## Saccharomyces cerevisiae IMP2 (Mitochondrial inner membrane protease subunit 2)

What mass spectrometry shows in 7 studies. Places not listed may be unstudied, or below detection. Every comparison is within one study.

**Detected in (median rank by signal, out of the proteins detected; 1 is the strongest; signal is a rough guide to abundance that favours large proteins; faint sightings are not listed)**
* cultured cells — rank 2200 of 3900 (3 studies, 1400 to 2800)

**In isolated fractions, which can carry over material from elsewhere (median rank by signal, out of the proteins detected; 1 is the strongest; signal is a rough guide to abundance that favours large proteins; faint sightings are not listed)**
* cultured cells, mitochondria — rank 820 of 2800 (1 study)

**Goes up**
* oleate vs glucose as carbon source, in whole cells of Saccharomyces cerevisiae strain BY4741: 2.7-fold (n=4)

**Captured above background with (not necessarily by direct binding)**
* Mic60-PA pull-down vs untagged wild-type control, in Protein A affinity purifications from Saccharomyces cerevisiae mitochondria: 15-fold (n=4)
* Psd1-His vs untagged wild type, in Psd1-His containing complexes from mitochondria of Saccharomyces cerevisiae: 9.7-fold (n=4)